edc-3 – DFDF domain-containing protein in Caenorhabditis elegans

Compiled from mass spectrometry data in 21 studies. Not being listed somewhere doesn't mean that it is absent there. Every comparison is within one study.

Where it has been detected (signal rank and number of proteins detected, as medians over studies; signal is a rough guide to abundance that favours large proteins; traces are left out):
embryo — #1000 of 1900 (1 study)
whole animal — #1800 of 5000 (3 studies, 1700 to 1900)
young adult — #2100 of 5400 (1 study)
whole organism — #1900 of 4100 (6 studies, 1500 to 2300)
gonad — #1500 of 2500 (1 study)
whole body — #2800 of 5100 (4 studies, 1700 to 3200)

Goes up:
single whole adult Caenorhabditis elegans worms | adult day 10 vs adult day 1 | 1.6× (n=10)
single whole adult Caenorhabditis elegans worms | adult day 10 vs adult day 5 | 1.6× (n=10)
whole L1 larvae of Caenorhabditis elegans (wild type N2) | UV-B (60 mJ/cm2, 6 h) vs mock treatment | 2.7× (n=5)
whole L1 larvae of Caenorhabditis elegans lin-52(n771) mutants | UV-B (60 mJ/cm2, 6 h) vs mock treatment | 3.1× (n=5)
insoluble protein aggregates from Caenorhabditis elegans | day 6 vs day 0, wild type | 2.9× (n=3)
whole adult C. elegans worms | day 5 vs day 1 of adulthood, wild type | 2× (n=4)
whole adult C. elegans worms | day 15 vs day 1 of adulthood, wild type | 1.7× (n=4)
1-day-old adult Caenorhabditis elegans wild-type worms | cisplatin (300 ug/ml, 6 h) vs untreated | 1.7× (n=4)
1-day-old adult Caenorhabditis elegans sek-1 mutant worms | cisplatin (300 ug/ml, 6 h) vs untreated, in sek-1 mutants | 1.5× (n=4)

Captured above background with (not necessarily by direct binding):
mixed-stage Caenorhabditis elegans whole-animal lysates, GS-tag affinity purifications | GS::RPM-1 (wild-type or ligase-dead) pull-down vs GS::GFP pull-down | 4× (n=6)
oligo(dT) pull-downs from young adult wild-type Caenorhabditis elegans worms | UV-crosslinked vs non-crosslinked oligo(dT) capture, wild type | 4.2× (n=2)

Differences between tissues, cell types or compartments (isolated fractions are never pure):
Caenorhabditis elegans | gonad vs intestine, tissue pooled from five worms | 13× higher (n=4)

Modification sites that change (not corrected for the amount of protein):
S124 phosphorylation (Q21740): L1 larvae of Caenorhabditis elegans | daf-15 knockdown vs control | 2.1× higher (n=10)